## Danio rerio Thioredoxin-disulfide reductase (si:ch1073-179p4.3)

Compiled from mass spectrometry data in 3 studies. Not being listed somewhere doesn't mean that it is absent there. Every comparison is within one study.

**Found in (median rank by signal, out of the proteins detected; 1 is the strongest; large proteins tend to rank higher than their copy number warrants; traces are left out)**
  larva	no. 3500 of 6000 (1 study)
  larval trunk	no. 4300 of 6800 (1 study)
  embryo	no. 4900 of 7700 (1 study)